# Plant intracellular Ras-group-related LRR protein 7 (IRL7), Oryza sativa

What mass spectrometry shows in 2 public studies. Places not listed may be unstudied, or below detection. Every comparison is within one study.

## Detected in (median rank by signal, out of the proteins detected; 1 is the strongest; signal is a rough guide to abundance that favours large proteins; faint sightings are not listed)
- leaf (Oryza sativa with Magnaporthe oryzae): #1100 of 2300 (1 study)
- leaf: #2800 of 5400 (2 studies, 1600 to 4000)
- seed: #4200 of 6000 (1 study)